**Macaca fascicularis ATP-dependent RNA helicase DDX1 (DDX1)**

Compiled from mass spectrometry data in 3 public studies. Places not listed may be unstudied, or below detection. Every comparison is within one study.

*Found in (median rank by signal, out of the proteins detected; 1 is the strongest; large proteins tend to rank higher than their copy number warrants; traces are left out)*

spinal cord: #560 of 5200 (1 study)
cerebral cortex: #730 of 5300 (1 study)
liver: #1400 of 4300 (1 study)

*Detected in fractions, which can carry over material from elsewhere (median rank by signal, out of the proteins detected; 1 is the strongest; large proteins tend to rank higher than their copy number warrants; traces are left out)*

cerebral cortex, synaptosomes: #850 of 7900 (1 study)